**Mus musculus Protein lin-9 homolog (Lin9) [Q8C735]**

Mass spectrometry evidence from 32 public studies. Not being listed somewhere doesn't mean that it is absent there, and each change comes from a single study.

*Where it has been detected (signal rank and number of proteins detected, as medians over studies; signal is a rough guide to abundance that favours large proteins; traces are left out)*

- round spermatids: rank 2300 of 7000 (1 study)
- CD8+ T cells: rank 3000 of 6700 (4 studies, 1700 to 4200)
- Th2 cells: rank 3500 of 7200 (1 study)
- B cells: rank 3800 of 7500 (1 study)
- embryonic fibroblasts: rank 3900 of 7700 (2 studies, 3300 to 4500)
- ML-1 cells: rank 3900 of 7100 (1 study)
- femur: rank 3800 of 6200 (1 study)
- CD4+ T cells: rank 4300 of 7100 (1 study)
- MutuDC cells: rank 4200 of 6400 (1 study)
- pelvis: rank 4100 of 6100 (1 study)
- testis: rank 4900 of 8400 (1 study)
- peritoneal macrophages: rank 4400 of 6800 (1 study)
- spinal cord stem cell cultures: rank 5000 of 7700 (1 study)
- bone marrow-derived macrophages: rank 5100 of 7800 (1 study)

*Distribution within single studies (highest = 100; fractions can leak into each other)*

- fractions of neural stem cells: nucleus 100, whole 36, cytosol 30

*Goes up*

- sorted male germ cells from mouse testis; zygotene vs leptotene spermatocytes: 1.8-fold (n=3)
- sorted male germ cells from mouse testis; early pachytene vs zygotene spermatocytes: 2.3-fold (n=3)

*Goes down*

- CD19+ B cells sorted from lymph nodes of adult C57BL/6 mice; LPS and IL-4 (24 h) vs naive: 1.7-fold (n=3)
- B cells purified from lymph nodes of adult C57BL/6 mice; anti-CD40 + IL-4 (40 h) vs naive: 1.5-fold (n=3)
- B cells purified from lymph nodes of adult C57BL/6 mice; anti-IgM + anti-CD40 + IL-4 (40 h) vs naive: 1.9-fold (n=3)
- mouse Hepa1-6 hepatoma cells; 6-AN/Cys@ZIF-8 (24 h) vs untreated: 1.7-fold (n=4)
- cultured primary mouse mast cells; IgE and IL-33 vs untreated: 1.6-fold (n=4)
- cultured primary mouse mast cells; IL-4 and IL-33 vs untreated: 1.8-fold (n=4)
- allograft tumors of mouse melanoma cells grown in C57BL/6 mice; Ndufs4 knockout vs non-targeting control: 1.4-fold (n=4)
- sorted male germ cells from mouse testis; round spermatids vs late diplotene spermatocytes: 1.7-fold (n=3)
- spleen of C57BL/6J mice; 4 weeks vs 1 week of age: 1.9-fold (n=10)

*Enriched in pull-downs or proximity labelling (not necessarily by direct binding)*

- streptavidin pull-downs from mouse embryonic stem cells stably expressing BirA* fusion proteins; BirA*-LSD1 pull-down vs BirA*-NLS, before retinoic acid: 6.3-fold (n=4)
- streptavidin pull-downs from mouse embryonic stem cells stably expressing BirA* fusion proteins; BirA*-LSD1 pull-down vs BirA*-NLS, retinoic acid for 24 h: 10-fold (n=4)
- streptavidin pull-downs from mouse embryonic stem cells stably expressing BirA* fusion proteins; BirA*-LSD1 pull-down vs BirA*-NLS, retinoic acid for 66 h: 5.4-fold (n=4)
- anti-FLAG immunoprecipitates from testicular germ cells of mice; TESMIN-BioID2-FLAG transgenic Tesmin knockout vs wild type: quantified only in TESMIN-BioID2 (n=3)
- streptavidin pull-downs from testicular germ cells of mice incubated with biotin; TESMIN-BioID2 transgenic Tesmin knockout vs wild type, 16 h biotin incubation: quantified only in TESMIN-BioID2 (n=2)
- streptavidin pull-downs from testicular germ cells of mice injected with vehicle or biotin; TESMIN-BioID2 transgenic Tesmin knockout vs wild type, both biotin injected: quantified only in KO-BioID2 biotin (n=2)
- streptavidin pull-downs from testicular germ cells of mice injected with vehicle or biotin; TESMIN-BioID2 transgenic Tesmin knockout vs wild type, both vehicle injected: quantified only in KO-BioID2 vehicle (n=2)

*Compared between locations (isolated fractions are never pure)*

- mouse neural stem cells; nucleus vs whole cell input: 2.7-fold higher (n=4)
- mouse neural stem cells; nucleus vs cytosol: 3.2-fold higher (n=4)

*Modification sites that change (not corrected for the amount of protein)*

- S309 phosphorylation (Q8C735): ULK1/ULK2 double knockout mouse embryonic fibroblasts; HBSS starvation (1 h) vs fed DMEM, in ULK1-re-expressing cells: 3.2-fold lower (n=5)
- S309 phosphorylation (Q8C735): Erk1-knockout, Erk2-null mouse embryonic stem cells expressing analogue-sensitive Erk2 Q103A and inducible cRAF-ErT2; 4OHT induction of cRAF-ErT2 (2 h) vs non-induced, both with DMSO: 1.6-fold higher (n=3)
- S65 phosphorylation (Q8C735): mouse 3T3-L1 adipocytes differentiated in culture; insulin (100 nM, 10 min) vs no insulin, in control cells: quantified only in control insulin (n=6)
- S65 phosphorylation (Q8C735): mouse 3T3-L1 adipocytes differentiated in culture; insulin (100 nM, 10 min) vs no insulin, in dexamethasone-treated cells: quantified only in dex insulin (n=4)
- S65 phosphorylation (Q8C735): mouse 3T3-L1 adipocytes differentiated in culture; insulin (100 nM, 10 min) vs no insulin, in MPQ-treated cells: quantified only in MPQ insulin (n=4)
- S65 phosphorylation (Q8C735): mouse 3T3-L1 adipocytes differentiated in culture; chronic insulin vs untreated, both insulin-stimulated: 7-fold lower (n=4); this study has 2 more such comparisons
- S65 phosphorylation (Q8C735): mouse Ba/F3 pro-B cells expressing JAK2; EPO vs untreated, wild-type JAK2: 6.8-fold higher (n=4)
- S65 phosphorylation (Q8C735): mouse Ba/F3 cells expressing FLT3-ITD with the insertion in the juxtamembrane domain; quizartinib (24 h) vs untreated: 3.8-fold lower (n=4)
- S65 phosphorylation (Q8C735): ULK1/ULK2 double knockout mouse embryonic fibroblasts; HBSS starvation (1 h) vs fed DMEM, in ULK1-re-expressing cells: 3.1-fold lower (n=5)
- S65 phosphorylation (Q8C735): Erk1-knockout, Erk2-null mouse embryonic stem cells expressing analogue-sensitive Erk2 Q103A and inducible cRAF-ErT2; 4OHT induction of cRAF-ErT2 (2 h) vs non-induced, both with DMSO: 2.2-fold higher (n=3)
- S65 phosphorylation (Q8C735): quiescent primary lung fibroblasts from mice, grown to confluence in culture; 32 °C vs 37 °C, both in 350 mOsm/l medium: 1.5-fold lower (n=2)
- T96 phosphorylation (Q8C735): ULK1/ULK2 double knockout mouse embryonic fibroblasts; HBSS starvation (1 h) vs fed DMEM, in ULK1-re-expressing cells: 2.3-fold lower (n=5)
- T96 phosphorylation (Q8C735): mouse NIH3T3 cell clones stably expressing human Erk1; day 3 vs day 1 after plating, Erk1 R84H: 3-fold lower (n=3)